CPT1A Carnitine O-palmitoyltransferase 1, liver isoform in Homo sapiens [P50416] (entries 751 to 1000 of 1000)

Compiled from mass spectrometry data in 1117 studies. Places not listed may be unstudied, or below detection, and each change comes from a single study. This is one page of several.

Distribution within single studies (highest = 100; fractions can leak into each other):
hepatocytes 100, Kupffer cells 27, hepatic stellate cells 18, liver sinusoidal endothelial cells 9
foreskin fibroblasts 100, induced pluripotent stem cells 14, embryoid bodies 8
HT-29 cells 100, RKO cells 44, induced pluripotent stem cells 17
foreskin fibroblasts 100, embryoid bodies 28, embryonic stem cells 26
foreskin fibroblasts 100, embryonic stem cells 29, embryoid bodies 28
TOM-1 cells cell surface 100, BEL-1 cells cell surface 61, RS4;11 cells cell surface 52, BV-173 cells cell surface 47, down to SEM cells cell surface 7
MDA-MB-415 cells 100, MCF7 cells 8, T47D cells 7, BT-20 cells 5, down to HCC1937 cells 5
ME-1 cells 100, HL-60 cells 48, UT-7 cells 29, OCI-AML5 cells 28, down to OCI-AML3 cells 6
RPMI-7951 cells 100, G-361 cells 47, A375 cells 45, SK-MEL-1 cells 30, down to SH-4 cells 4
COG-LL-394h cells 100, TALL-104 cells 93, MOLT-13 cells 80, MOLT-14 cells 78, down to SEM cells 18
KYSE-270 cells 100, TT cells 95, SU.86.86 cells 55, COR-L24 cells 12
SK-BR-3 cells membranes 100, PNT2 cells membranes 70, Caco-2 cells membranes 18
NUGC cells 100, MKN cells 77, HFE cells 29
HUVEC 100, iPSC-derived endothelial cells 27, induced pluripotent stem cells 3
fractions of trophectoderm stem cells: nanovesicles 100, whole 33
Jurkat cells 100, SK-N-AS cells 44, CAL-33 cells 34, HEK293T cells 8
stromal vascular fraction 100, white adipose tissue 32
HCT116 cells 100, RPE1 cells 78, HEK293T cells 22, U2OS cells 5
SNU-387 cells 100, PLC/PRF/5 cells 18, HuH-1 cells 13, HLE cells 7, down to Huh7 cells 1
MCF7 cells 100, NCI-H2030 cells 93, Jurkat cells 81, NCI-H1975 cells 62, down to SK-MEL-2 cells 5
AsPC-1 cells 100, PANC-1 cells 81, SW1990 cells 75, HPAC cells 31, down to Panc 10.05 cells 13
HepG2 cells 100, LNCaP cells 94, MCF7 cells 89, Jurkat cells 77, down to U2OS cells 1
NBL-S cells 100, SH-SY5Y cells 51, NLF cells 49
GIN31 cells 100, GIN8 cells 57, GIN28 cells 42, astrocytes 35
GIN31 cells membranes 100, GIN8 cells membranes 56, GIN28 cells membranes 48, astrocytes membranes 29
CaOV3 cells 100, NIH:OVCAR-3 cells 61, OVSAHO cells 35, SK-OV-3 cells 31, down to A2780 cells 4
T47D cells mitochondria 100, MDA-MB-231 cells mitochondria 2, MCF-12F cells mitochondria 1
MOLM-16 cells 100, NOMO-1 cells 92, K562 cells 15
MCF10A cells 100, BT-549 cells 65, MDA-MB-231 cells 48
fractions of HEK293T cells: REEP5-positive ER membrane vesicles 100, microsomes 13, whole 8
fractions of HEK293T cells: SEC61b-positive ER membrane vesicles 100, microsomes 7, whole 7
fractions of MDA-MB-231 cells: motile vesicles 100, blebbisomes 61, large extracellular vesicles 23, small extracellular vesicles 2

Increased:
PRDX6 knockdown vs control siRNA [human A549 lung carcinoma cells]: 1.8× (n=3)
PRDX6 knockdown vs control siRNA, both with 4 Gy ionizing radiation [human A549 lung carcinoma cells]: 1.8× (n=3)
doxycycline-induced EWSR1-FLI1 knockdown vs untreated [human A673 Ewing sarcoma cells with doxycycline-inducible EWSR1-FLI1 shRNA]: 1.5× (n=3)
osteogenic induction for 14 days vs growth medium (day 0), mock control cells [human ASC/TERT1 adipose-derived mesenchymal stem cells carrying an empty vector]: 4.2× (n=3)
osteogenic induction for 14 days vs growth medium (day 0), control shRNA cells [human ASC/TERT1 adipose-derived mesenchymal stem cells carrying a control shRNA vector]: 4.4× (n=3)
differentiated cells vs stem cells [differentiated epithelial cells of human colon organoids grown in vitro vs stem cells of human colon organoids grown in vitro]: 1.6× (n=3)
cortical organoids (BrainPhys medium) vs undifferentiated iPSCs [10-week cortical organoids differentiated from human induced pluripotent stem cells vs human induced pluripotent stem cells (UCLiOO017-A-1 line)]: quantified only in BrainPhys organoid (n=3)
DAP5 shRNA knockdown vs non-targeting shRNA [human H9 embryonic stem cells grown on Matrigel after passage on mouse feeder fibroblasts]: 1.8× (n=4)
Barrett's esophagus vs normal esophagus [esophageal biopsies from humans]: 2.5× (n=5)
doxycycline-induced EWSR1-FLI1 knockdown vs untreated [human EW-1 Ewing sarcoma cells with doxycycline-inducible EWSR1-FLI1 shRNA]: 1.7× (n=3)
doxycycline-induced EWSR1-ERG knockdown vs untreated [human EW-3 Ewing sarcoma cells with doxycycline-inducible EWSR1-ERG shRNA]: 2× (n=3)
doxycycline-induced EWSR1-FLI1 knockdown vs untreated [human EW-7 Ewing sarcoma cells with doxycycline-inducible EWSR1-FLI1 shRNA]: 1.6× (n=3)
YRDC knockdown vs control knockdown, both in high threonine medium [human GSC456 glioblastoma stem cells]: 1.4× (n=4)
gefitinib-resistant HCC827/GR vs parental HCC827 [human HCC827 lung adenocarcinoma cells]: 2.5× (n=3)
KRAS G12D vs wild-type KRAS expression [human HEK293 Flp-In T-REx cells with tetracycline-induced KRAS-APEX2 fusion]: 1.7× (n=3)
MRPS27 knockout vs wild type [human HEK293 cells]: 2.5× (n=4)
COX6B1 knockout vs wild type [human HEK293 cells]: 1.8× (n=3)
ATP5F1B knockout vs wild type [human HEK293 cells]: 2.4× (n=3)
SDHA knockout vs control [human HEK293 cells]: 2.4× (n=3)
chronic heat stress 39 °C for 4 days vs 37 °C, Hsp90β knockout [human HEK293T cells]: 1.7× (n=3)
elafibranor (5x Cmax, 7 days) vs DMSO vehicle [3D spheroids of primary human hepatocytes]: 2.5× (n=5)
venetoclax-azacitidine resistant subline vs parental [human HL-60 acute myeloid leukemia cells]: 4.1× (n=4)
RSL3 vs vehicle (DMSO) [human HT-1080 fibrosarcoma cells]: 1.6× (n=3)
Zika virus infection vs mock, in empty-vector control cells [human Huh7.5 hepatoma cells transduced with lentivirus]: 1.9× (n=4)
dengue virus 2 infection vs mock, in empty-vector control cells [human Huh7.5 hepatoma cells transduced with lentivirus]: 2.1× (n=5)
Ngn2-induced neurons (18 days) vs hiPSCs [human hiPSC-derived Ngn2-induced neurons vs human hiPSCs]: 49× (n=2)
day 60 vs day 5 of maturation, wild type [human iPSC-derived cardiomyocytes]: 6.9× (n=3)
day 60 vs day 5 of maturation, cTnC D65A mutant [human iPSC-derived cardiomyocytes]: quantified only in D65A day 60 flat (n=3)
iPSC-derived endothelial cells (day 21) vs undifferentiated iPSCs [human iPSC-derived endothelial cells vs human induced pluripotent stem cells]: 9.1× (n=3)
day 17 of differentiation vs day 0 [human induced pluripotent stem cells differentiated into keratinocytes in culture]: 7.7× (n=5)
day 4 of differentiation vs day 0 iPSCs [human Ff-I01 iPSCs differentiated into hepatocyte-like cells in 2D culture]: 5.5× (n=2)
day 7 of differentiation vs day 0 iPSCs [human Ff-I01 iPSCs differentiated into hepatocyte-like cells in 2D culture]: 3× (n=3)
day 9 of differentiation vs day 0 iPSCs [human Ff-I01 iPSCs differentiated into hepatocyte-like cells in 2D culture]: 1.8× (n=3)
day 17 of differentiation vs day 0 iPSCs [human Ff-I01 iPSCs differentiated into hepatocyte-like cells in 2D culture]: 6.1× (n=2)
day 21 of differentiation vs day 0 iPSCs [human Ff-I01 iPSCs differentiated into hepatocyte-like cells in 2D culture]: 24× (n=3)
apical-out suspension culture vs Matrigel culture, both in differentiation medium for 6 days [human jejunal enteroids derived from adult stem cells]: 2× (n=4)
CDS2 knockout vs control sgRNA [human K562 leukemia cells]: 1.7× (n=4)
day 18 vs day 14 of differentiation [iPSC-derived human kidney organoids, cellular fraction]: quantified only in day 18 (n=3)
hepatocellular carcinoma vs intrahepatic cholangiocarcinoma on normal liver [fresh-frozen tumour tissue from patients with liver or bile duct cancers]: 2.6× (n=6)
severe alcohol-related hepatitis vs healthy liver [RIPA-insoluble protein fraction of human liver tissue]: 2.2× (n=11)
severe alcohol-related hepatitis vs alcohol-related cirrhosis [RIPA-insoluble protein fraction of human liver tissue]: 1.7× (n=11)
LNCaP prostate cancer cells vs benign RWPE-1 cells, both in MEM [human LNCaP prostate cancer cells vs human RWPE-1 benign prostate epithelial cells]: 2× (n=3)
compound T (48 h) vs DMSO [human LNCaP cells]: 1.7× (n=3)
tamoxifen-resistant (TAMR) vs parental, both serum-starved and unstimulated [human MCF7 breast cancer cells]: 1.6× (n=3)
palbociclib (7 days) vs DMSO, in serum-containing medium [human MDA-MB-231 breast cancer cells]: 1.4× (n=2)
palbociclib (7 days) vs DMSO, serum-free medium for the last 24 h [human MDA-MB-231 breast cancer cells]: 1.4× (n=3)
radioresistant vs parental (radiosensitive) [human MDA-MB-231 triple-negative breast cancer cells]: 4.5× (n=3)
interferon gamma (M1 polarisation) vs M-CSF-only control [surface proteins of human monocyte-derived macrophages differentiated in culture from CD14+ blood monocytes]: 1.6× (n=2)
RMC-7977 (168 h) vs DMSO [human PANC-1 pancreatic cancer cells]: 1.6× (n=3)
PC3 prostate cancer cells vs benign RWPE-1 cells, both in MEM [human PC3 prostate cancer cells vs human RWPE-1 benign prostate epithelial cells]: 2.6× (n=3)
compound T (48 h) vs DMSO [human PC3 cells]: 1.6× (n=3)
day 3 vs day 0 of neuronal induction, 2D culture [human ReNcell neural stem cells differentiated into neurons]: 1.5× (n=2)
day 3 vs day 0 of neuronal induction, 3D culture [human ReNcell neural stem cells differentiated into neurons]: 1.6× (n=2)
day 18 vs day 0 of neuronal induction, 3D culture [human ReNcell neural stem cells differentiated into neurons]: 1.4× (n=2)
10 µM TBBPA vs DMSO (8 days) [in vitro differentiated human SGBS adipocytes]: 2.4× (n=4)
10 µM TCBPA vs DMSO (8 days) [in vitro differentiated human SGBS adipocytes]: 2× (n=4)
differentiated vs undifferentiated, wild type [human SH-SY5Y neuroblastoma cells]: 1.7× (n=3)
FT671 vs DMSO, undifferentiated [human SH-SY5Y neuroblastoma cells]: 2.4× (n=3)
retinoic acid in 10% FBS for 6 days vs undifferentiated [human SH-SY5Y neuroblastoma cells]: 3.6× (n=3)
retinoic acid then retinoic acid plus TPA in 10% FBS for 6 days vs undifferentiated [human SH-SY5Y neuroblastoma cells]: 2.2× (n=3)
retinoic acid in 3% FBS for 6 days vs undifferentiated [human SH-SY5Y neuroblastoma cells]: 2.7× (n=3)
retinoic acid then retinoic acid plus TPA in 3% FBS for 6 days vs undifferentiated [human SH-SY5Y neuroblastoma cells]: 1.8× (n=3)
differentiation for 10 days vs undifferentiated, wild type [human SH-SY5Y neuroblastoma cells]: 1.5× (n=3)
long-term endurance training vs untrained, in men [vastus lateralis skeletal muscle of adult men]: 1.6× (n=9)
primary ciliary dyskinesia vs cystic fibrosis before therapy [sputum of adults and adolescents]: 1.6× (n=29)
MZ1-resistant vs parental [human SUM159 breast cancer cells]: 5× (n=4)
hypoxia vs normoxia, both at pH 7.4 [human SW1222 colorectal cancer cells]: 2× (n=3)
oxaliplatin vs untreated, both with scramble siRNA [human SW620 colorectal cancer cells]: 1.9× (n=3)
MVA infection (12 h) vs mock-infected (12 h) [PMA-differentiated human THP-1 macrophages]: 1.4× (n=2)
MVA infection with cytosine arabinoside (12 h) vs mock-infected (12 h) [PMA-differentiated human THP-1 macrophages]: 1.3× (n=2)
temozolomide for 10 days vs untreated [human U251 glioblastoma cells under continuous temozolomide treatment]: 1.7× (n=5)
1 nM R1881 for 28 h vs DMSO [human VCaP prostate cancer cells after 2 days in hormone-deprived medium]: 1.8× (n=3)
reconditioning with whole blood vs decellularized [tissue-engineered human veins]: 1.9× (n=15)
miR-141 overexpression vs scrambled control [human WPMY-1 prostate stromal cells]: 1.5× (n=3)

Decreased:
BRAF-inhibitor-resistant A375R vs parental A375, both DMSO-treated [BRAF-inhibitor-resistant human A375R melanoma cells selected with PLX4032 vs human A375 melanoma cells]: 1.6× (n=4)
Crohn's disease affected area vs control [ascending colon biopsies from pediatric patients]: 2.1× (n=32)
ulcerative colitis affected area vs control [ascending colon biopsies from pediatric patients]: 4.1× (n=30)
Crohn's disease affected area vs non-affected area [ascending colon biopsies from pediatric patients]: 2× (n=32)
EBV infection (2 days) vs uninfected [primary B cells isolated from human peripheral blood and cultured]: 1.3× (n=3)
primary colorectal carcinoma vs normal adjacent mucosa [colon tissue of patients with metastatic colorectal cancer]: 2.6× (n=4)
colorectal cancer tumor vs adjacent normal tissue [colon tissue from colorectal cancer patients]: 1.7× (n=45)
rosiglitazone vs solvent control [adipocytes differentiated in culture from stromal vascular fraction cells of human subcutaneous adipose tissue]: 2× (n=7)
PNPLA3-I148M vs wild-type PNPLA3 [human Hep3B hepatoma cells with endogenous PNPLA3 (HiBiT-tagged)]: 1.8× (n=8)
PNPLA3-I148M vs wild-type PNPLA3, both treated with oleic acid for 16 h [human Hep3B hepatoma cells with endogenous PNPLA3 (HiBiT-tagged)]: 1.6× (n=8)
HNF4A DNA-binding domain deletion vs wild type, at day 16 [immature hepatocytes (day 16 of differentiation) derived from human embryonic stem cells]: quantified only in Day 16 WT (n=4)
IQGAP1 knockout vs parental [human HFE145 gastric epithelial cells]: 2.6× (n=4)
ATRA (10 µM, 72 h) vs no ATRA, wild type [human HL-60 cells]: 1.5× (n=2)
25 µM mitragynine (24 h) vs DMSO vehicle [human HT-29 colorectal adenocarcinoma cells]: 2× (n=5)
50 µM mitragynine (24 h) vs DMSO vehicle [human HT-29 colorectal adenocarcinoma cells]: 1.6× (n=5)
day 2 vs day 0 of neuronal differentiation [H9 human embryonic stem cells differentiating into induced neurons by NGN2 induction]: 2.3× (n=2)
day 4 vs day 0 of neuronal differentiation [H9 human embryonic stem cells differentiating into induced neurons by NGN2 induction]: 3.6× (n=2)
day 6 vs day 0 of neuronal differentiation [H9 human embryonic stem cells differentiating into induced neurons by NGN2 induction]: 4.2× (n=2)
day 8 vs day 0 of neuronal differentiation [H9 human embryonic stem cells differentiating into induced neurons by NGN2 induction]: 4.2× (n=2); this study has 2 more such comparisons
day 7 of neuronal induction vs undifferentiated iPSCs [human iPSC-derived cells carrying doxycycline-inducible NGN2, cultured feeder-free]: 5.3× (n=3)
day 14 of neuronal induction vs undifferentiated iPSCs [human iPSC-derived cells carrying doxycycline-inducible NGN2, cultured feeder-free]: 4.2× (n=3)
iPSC 201B7 vs parental dermal fibroblasts [human induced pluripotent stem cells 201B7 vs human dermal fibroblasts HDF1388 in culture]: 9.5× (n=3)
aneurysm tissue without thrombus vs control aorta [infrarenal abdominal aorta tissue from human adults]: 3.9× (n=5)
Crohn's disease vs healthy control [intestinal biopsies (ileum or colon) from newly diagnosed, treatment-naive patients and healthy controls]: 1.8× (n=67)
passage 0 vs day 17 of differentiation [human induced pluripotent stem cells differentiated into keratinocytes in culture]: 4.4× (n=5)
day 3 of neuronal differentiation vs undifferentiated iPSCs [human KOLF2.1J iPSCs differentiated into neurons in culture]: 1.8× (n=5)
day 7 of neuronal differentiation vs undifferentiated iPSCs [human KOLF2.1J iPSCs differentiated into neurons in culture]: 5.6× (n=5)
day 21 of neuronal differentiation vs undifferentiated iPSCs [human KOLF2.1J iPSCs differentiated into neurons in culture]: 5.3× (n=5)
day 28 of neuronal differentiation vs undifferentiated iPSCs [human KOLF2.1J iPSCs differentiated into neurons in culture]: 1.9× (n=5)
chronic BRAF-inhibitor resistant vs parental, both DMSO-treated [human K029A melanoma cells]: 3.6× (n=3)
PMA vs untreated, in SNORD127-inactivated cells [human K562 cells with SNORD127 gene inactivated]: 2× (n=3)
PMA vs untreated, in SNORD98-inactivated cells [human K562 cells with SNORD98 gene inactivated]: 1.8× (n=4)
imatinib-resistant ImR vs parental K562, both drug-free [human K562 chronic myeloid leukemia cells and their imatinib-resistant derivative ImR]: 1.8× (n=4)
day 34 vs day 22 of differentiation [kidney organoids differentiated from human induced pluripotent stem cells]: 3× (n=3)
differentiation day 4 (96 h) vs proliferating myoblasts (day -1) [immortalized human KM155C25 skeletal muscle satellite cells]: 1.5× (n=3)
lymphocyte-rich hepatocellular carcinoma vs adjacent normal tissue [formalin-fixed paraffin-embedded liver tissue from patients with hepatocellular carcinoma]: 1.5× (n=13)
CL1-5 cell line vs CL1-0 cell line [membrane proteins from human lung adenocarcinoma cell lines]: 5.4× (n=3)
fibrotic uninvolved airways vs non-fibrotic control airways [airway cells laser-microdissected from human lung tissue sections]: 1.7× (n=6)
fibrotic honeycomb airways vs non-fibrotic control airways [airway cells laser-microdissected from human lung tissue sections]: 2.1× (n=6)
doxycycline-induced expanded PABPN1 (Ala16) vs vehicle [soluble nuclear fraction of human MB135 myoblasts with inducible PABPN1 Ala16]: 2.2× (n=3)
long-term estrogen-deprived (LTED) vs parental, both serum-starved and unstimulated [human MCF7 breast cancer cells]: 2.1× (n=3)
long-term estrogen-deprived (LTED) cells in their own estrogen-free medium vs parental cells in normal medium [human MCF7 breast cancer cells]: 1.8× (n=3)
long-term estrogen deprivation vs parental regular medium [human MCF7 breast cancer cells]: 1.9× (n=3)
MDA-MB-231 triple-negative breast cancer cells vs non-tumorigenic MCF-10A cells [human MDA-MB-231 breast cancer cells vs human MCF-10A breast epithelial cells]: 2.1× (n=9)
formalin-fixed paraffin-embedded vs fresh frozen preservation [WHO grade I meningioma tumour tissue from patients]: 1.6× (n=8)
E14 (1 µM, 18 h) vs DMSO [human MM.1S multiple myeloma cells]: 2.2× (n=4)
PMA (96 h) vs untreated [human MO3.13 oligodendroglial cell line]: 1.7× (n=3)
CAF-induced MDSC vs immature dendritic cells [monocyte-derived myeloid cells from healthy human blood donors]: 2.5× (n=3)
EZH2 inhibitor vs DMSO [human OCI-Ly18 diffuse large B cell lymphoma cells]: 1.9× (n=4)
EZH2 inhibitor vs DMSO [human OCI-Ly8 diffuse large B cell lymphoma cells]: 1.7× (n=4)
acinar cell carcinoma vs normal [formalin-fixed paraffin-embedded pancreas tissue from people]: 2× (n=9)
pancreatoblastoma vs normal [formalin-fixed paraffin-embedded pancreas tissue from people]: 5.1× (n=9)
JWJ-01-306 (5 days) vs DMSO [human pancreatic ductal adenocarcinoma cells]: 1.7× (n=3)
sotorasib plus JWJ-01-306 vs sotorasib alone (5 days) [human pancreatic ductal adenocarcinoma cells]: 1.8× (n=3)
signet ring carcinoma cells vs non-cancerous epithelial cells [laser-microdissected cells from formalin-fixed prostate tissue of a patient with signet ring cell carcinoma]: 2.4× (n=3)
PDIA1 knockdown vs scrambled control [human prostate cancer cells]: 2.2× (n=5)
STAU1 knockdown vs control [human RD embryonal rhabdomyosarcoma cells]: 1.8× (n=3)
MPP8 knockout vs non-targeting control [human SK-N-BE2 neuroblastoma cells expressing Cas9]: 1.6× (n=3)
2% DMSO vs N2B27 medium without DMSO [human naive pluripotent stem cells differentiated in 2D culture toward trophectoderm]: 2.6×

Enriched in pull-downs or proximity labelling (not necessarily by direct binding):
FLAG-SPSB1 pull-down vs empty vector pull-down [anti-FLAG pull-downs from human 293FT cells]: 7.3× (n=4)
HA-ATL3 pull-down vs HA tag alone, mock-infected [anti-HA pull-downs from human A549 cells constitutively expressing HA-tagged proteins]: 3.9× (n=4)
HA-calnexin pull-down vs HA tag alone, mock-infected [anti-HA pull-downs from human A549 cells constitutively expressing HA-tagged proteins]: 65× (n=4)
STA-181 probe vs DMSO [avidin pull-downs of clicked proteomes from human A549 cells]: 4.6× (n=4)
HA-SARS-CoV-2 ORF3 pull-down vs control pull-down [anti-HA pull-downs from human A549 cells expressing HA-tagged viral proteins]: 2.5× (n=4)
calnexin-HA pull-down vs untagged-cell pull-down, mock-infected [anti-HA pull-downs of ER-enriched post-mitochondrial fractions from human A549 cells]: 3.7× (n=6)
x-alk-IAA probe with UV vs DMSO vehicle [neutravidin pull-downs of clicked probe-labeled proteins from human epithelial cancer cells]: 4.3× (n=4)
x-alk-IAA probe with UV vs without UV [neutravidin pull-downs of clicked probe-labeled proteins from human epithelial cancer cells]: 2.7× (n=4)
x-alk-TA probe with UV vs without UV [neutravidin pull-downs of clicked probe-labeled proteins from human epithelial cancer cells]: 5.2× (n=4)
FLAG-SOCS1 pull-down vs empty vector pull-down [anti-FLAG pull-downs from human HCT116 cells]: 2.2× (n=6)
GFP-MGF360-21R pull-down vs GFP alone [anti-GFP pull-downs from human HEK293 cells infected with ASFV]: quantified only in MGF360-21R (n=3)
FLAG-TOM20 pull-down vs control pull-down [anti-FLAG pull-downs of mitochondria from human HEK293 Flp-In T-REx cells]: 2.1× (n=4)
EGFP-MAST1 truncation mast27 pull-down vs EGFP alone [GFP-Trap pull-downs from human HEK293 cells overexpressing EGFP-tagged constructs]: 10× (n=3)
FAM134B BiCAP pull-down vs control vector pull-down [anti-GFP BiCAP pull-downs from human HEK293T cells co-expressing V1 and V2 constructs]: 2.9× (n=3)
SFB-FAM134B pull-down vs SFB-empty pull-down, both with non-targeting siRNA [pull-downs of SFB-tagged proteins from human HEK293T cells]: 5.1× (n=3)
PLD3-FLAG pull-down vs untagged PLD3 control [anti-FLAG pull-downs from human HEK293T cells co-expressing PLD3 and FICD]: quantified only in PLD3-FLAG bait (n=3)
TOMM22-FLAG pull-down vs empty vector pull-down [anti-FLAG pull-downs from mitochondria of human HEK293T cells]: 4.5× (n=4)
TOMM22-FLAG pull-down vs empty vector pull-down, both after tBu-PhoX crosslinking [anti-FLAG pull-downs from mitochondria of human HEK293T cells]: 24× (n=5)
HBc-HA pull-down vs empty vector control pull-down [anti-HA pull-downs from human HepG2-NTCP cells transfected with empty vector or HA-tagged hepatitis B virus core protein]: quantified only in HBc-HA (n=3)
FLAG-BAD pull-down vs empty vector pull-down [anti-FLAG pull-downs from human HKE3 colon cancer cells]: 3.1× (n=6)
WEL028 (1 µM, 48 h) probe pull-down vs DMSO vehicle, FES S700C knock-in [WEL028 probe streptavidin pull-downs from human HL-60 cells differentiated towards macrophages with PMA (16 nM, 48 h)]: quantified only in S700C WEL028 (n=3)
probe OXS008450 (5 uM) pull-down vs DMSO vehicle [photo-affinity probe pull-downs from human HL-60 cells]: quantified only in Probe (n=3)
GFP-GABARAPL2 pull-down vs GFP-3xFLAG alone [anti-GFP pull-downs from human MCF-7 cells expressing doxycycline-induced GFP-tagged proteins]: quantified only in GABARAPL2 (n=4)
GFP-LC3B pull-down vs GFP-3xFLAG alone [anti-GFP pull-downs from human MCF-7 cells expressing doxycycline-induced GFP-tagged proteins]: quantified only in LC3B (n=4)
MFN2 pull-down vs IgG control pull-down, in wild-type cells [anti-MFN2 immunoprecipitations from human MShef11 embryonic stem cells vs anti-IgG control immunoprecipitations from human MShef11 embryonic stem cells]: quantified only in WT MFN2 IP (n=3)
1 µM XO44 probe vs no probe (DMSO only) [XO44 probe pull-downs from human MV4-11 cells]: 3.1× (n=2)
surface biotinylation pull-down vs non-biotinylated control [KMT2A-rearranged B-cell precursor acute lymphoblastic leukemia patient-derived xenograft cells isolated from spleens of NSG mice]: 2.5× (n=11)
probe 1 vs Navtemadlin alone without probe [streptavidin-enriched proteins from human SJSA-1 cells photo-crosslinked with clickable probes]: 2.5× (n=4)
probe 2 vs Navtemadlin alone without probe [streptavidin-enriched proteins from human SJSA-1 cells photo-crosslinked with clickable probes]: 4.4× (n=4)
OB-b3 probe (1 µM) vs null probe (20 µM) [biotin-azide Neutravidin pull-downs of photo-crosslinked probe-labelled proteins from human SJSA-1 cells]: 4.5× (n=4)
OP-1 probe (10 µM) vs null probe (20 µM) [biotin-azide Neutravidin pull-downs of photo-crosslinked probe-labelled proteins from human SJSA-1 cells]: 7.6× (n=4)
PP-2 probe (5 µM) vs null probe (20 µM) [biotin-azide Neutravidin pull-downs of photo-crosslinked probe-labelled proteins from human SJSA-1 cells]: 6.2× (n=4)
OB-b3 probe vs parent compound OB-b alone [streptavidin-type (NeutrAvidin) enrichment of probe-labelled proteins from human SJSA-1 cells]: 6.5× (n=4)
SLAP-Flag pull-down vs control pull-down [anti-Flag pull-downs from human SW620 colorectal cancer cells]: 2.9× (n=3)
poly(I:C) vs poly(C) [nucleic acid affinity pull-downs from lysates of human THP-1 cells]: 7.1× (n=4)
APEX2-ULK1 wild type vs APEX2 alone, both tethered to mitochondria [APEX2 proximity-labelling streptavidin pull-downs from human U2OS Flp-In T-REx cells expressing mitochondria-anchored FRB-FIS1]: 5.3× (n=3)
APEX2-ULK1-K46I vs APEX2 alone, both tethered to mitochondria [APEX2 proximity-labelling streptavidin pull-downs from human U2OS Flp-In T-REx cells expressing mitochondria-anchored FRB-FIS1]: 13× (n=3)

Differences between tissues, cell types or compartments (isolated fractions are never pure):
late vs early endosomes, infected without amphotericin B [Homo sapiens A549 cells]: 1.5× lower (n=3)
blood outgrowth endothelial cells vs umbilical vein endothelial cells, both untreated [Homo sapiens]: 1.9× higher (n=3)
density fraction 4 (endo-lysosomal-enriched EVs) vs fraction 1 (plasma membrane-enriched EVs) [extracellular vesicles isolated by density gradient from postmortem brain tissue of individuals with Alzheimer's disease]: 2.4× higher (n=8)
density fraction 7 (mitochondria-enriched EVs) vs fraction 4 (endo-lysosomal-enriched EVs) [extracellular vesicles isolated by density gradient from postmortem brain tissue of individuals with Alzheimer's disease]: 2.9× higher (n=8)
density fraction 8 vs fraction 1 [extracellular vesicles isolated by density gradient from postmortem brain tissue of individuals with Alzheimer's disease]: 5.6× higher (n=5)
membrane/organelle fraction vs cytosol, resting cells [Homo sapiens CD4+ T cells]: 3.4× higher (n=3)
isolated cerebral vessels vs bulk cortical tissue [cortical brain tissue of healthy adult humans]: 6.2× higher (n=4)
fibroblastic foci vs IPF alveoli [laser-capture microdissected formalin-fixed lung tissue from humans]: 2.7× lower (n=12)
fibroblasts vs iPSCs [Homo sapiens]: 7.3× higher (n=3)
foreskin fibroblasts vs H9 embryonic stem cells [Homo sapiens]: 3.8× higher (n=3)
foreskin fibroblasts vs HS980 embryonic stem cells [Homo sapiens]: 3.2× higher (n=3)
nuclear vs cytoplasmic fraction, mock-infected [Homo sapiens foreskin fibroblasts]: 2.4× lower (n=3)
HBMEC/ciB vs hCMEC/D3 plasma membrane [Homo sapiens plasma membrane]: 1.6× higher (n=3)
immortalized HCMEC/D3 cells vs primary HBMVEC [Homo sapiens]: 2.3× lower (n=3)
HCT116 vs HCT15 cells, both with BSA vehicle [Homo sapiens]: 4× higher (n=6)
nuclear fraction vs cytoplasmic fraction [Homo sapiens HEK293F cells]: quantified only in cytoplasm input (n=4)
microsomes vs cell lysate [human HEK293T cells expressing cleavable epitope-tagged REEP5]: 1.5× higher (n=3)
hepatic stellate cells vs hepatocytes [Homo sapiens]: 5.3× lower (n=3)
HLE cells vs PH5CH hepatocytes [Homo sapiens]: 2.9× higher (n=3)
HT-29 cells vs iPSCs [Homo sapiens]: 6× higher (n=3)
HUVECs vs iPSCs [Homo sapiens]: 31× higher (n=3)
hiPS cells vs HEK293 cells, both carrying inducible KRAB-dCas9 [Homo sapiens]: 7× higher (n=3)
100,000 g pellet vs 10,000 g pellet [extracellular vesicles from conditioned medium of human Jurkat cells]: 4.3× lower (n=3)
KURAMOCHI vs OVSAHO cells [Homo sapiens]: 2.5× lower (n=6)
KURAMOCHI vs NIHOVCAR3 cells [Homo sapiens]: 4.3× lower (n=6)
KURAMOCHI vs CAOV3 cells [Homo sapiens]: 6.9× lower (n=6)
CD44-negative GLAST-negative oligodendrocyte-like cells vs CD44-positive GLAST-positive astrocyte-like cells [sorted cells of the IDH1-mutant astrocytoma-derived line LGG275 after growth factor withdrawal]: 1.6× lower (n=3)
liver sinusoidal endothelial cells vs hepatocytes [Homo sapiens]: 10× lower (n=3)
low-density vs normal-density neutrophils, both from G-CSF-treated donors [Homo sapiens]: 2.4× higher (n=6)
blood vessels vs alveoli [laser-microdissected formalin-fixed paraffin-embedded lung sections from people with idiopathic pulmonary fibrosis]: 3.6× lower (n=3)
MCF-7 vs HEK293 cells [Homo sapiens]: 12× higher (n=3)
MoVes vs small EVs [extracellular vesicles from human MDA-MB-231 breast cancer cells]: 61× higher (n=3)
monocytes vs CD8+ T cells [Homo sapiens]: 2.1× higher (n=4)
stroma vs tumor epithelium [Homo sapiens]: 2.6× lower (n=15)
RKO cells vs iPSCs [Homo sapiens]: 2.7× higher (n=3)
SCC-25 cells vs HSC-6 cells [Homo sapiens]: 1.8× higher (n=3)
small extracellular vesicles vs cell lysate [human SW480 colorectal cancer cells]: quantified only in SW480 lysate (n=3)
small membrane-bound remnants vs cell lysate [human SW480 colorectal cancer cells]: 1.5× lower (n=3)
small membrane-bound remnants vs cell lysate [human SW620 colorectal cancer cells]: quantified only in SW620 lysate (n=3)
extruded nanovesicles vs whole cell lysate [Homo sapiens trophectoderm stem cells]: 2.5× higher (n=5)
extracellular vesicles vs whole cell lysate [Homo sapiens trophectoderm stem cells]: 3.3× lower (n=6)
whole adipose tissue vs stromal vascular fraction [Homo sapiens]: 3× lower (n=7)

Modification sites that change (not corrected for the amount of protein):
K180 ubiquitination (GlyGly-Lys) (P50416): SARS-CoV-2 infection (24 h) vs mock [human A549-ACE2 cells]: 2.2× higher (n=4)
K292 GlyGly(K) remnant of ubiquitin and ISG15 conjugation (P50416): ISG15 knockdown vs control [lipid droplets isolated from oleic acid-treated, Mycobacterium tuberculosis-infected human THP-1 macrophages]: quantified only in Control (n=3)
K634 acetylation (P50416): MS-275 (3 µM, 24 h) vs untreated [human HAP1 cells]: 1.4× higher (n=3)
K634 acetylation (P50416): HDAC3 knockout with catalytically inactive HDAC3 vs wild type [human HAP1 cells]: 1.9× lower (n=3)
S771 phosphorylation (P50416): vvDD-IL2 vaccinia virus infection vs mock [human PANC-1 pancreatic carcinoma cells]: 1.8× higher (n=4)